**PP_4593 (DUF465 domain-containing protein) in Pseudomonas putida**

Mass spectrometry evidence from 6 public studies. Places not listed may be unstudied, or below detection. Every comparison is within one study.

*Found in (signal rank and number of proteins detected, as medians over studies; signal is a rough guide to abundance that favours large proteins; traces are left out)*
* cultured cells [no. 940 of 2100 (6 studies, 570 to 1200)]

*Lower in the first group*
* L-malate added to D-alanine vs D-alanine alone, in engineered Pseudomonas putida KT2440 strain grown in M9 minimal medium: 2.3× (n=3)
* p-coumarate added to D-alanine and L-malate vs D-alanine and L-malate alone, in engineered Pseudomonas putida KT2440 strain grown in M9 minimal medium: 3.5× (n=3)
* 1 g/L isoprenol vs no isoprenol, in Pseudomonas putida KT2440 carrying an empty vector: 3.7× (n=4)
* 48 h vs 8 h in deepwell plates, in Pseudomonas putida KT2440 engineered strain 2595: 2.7× (n=3)
* 50 uM PQQ vs DMSO, start-phase culture, in Pseudomonas putida KT2440 cells: 2.3× (n=4)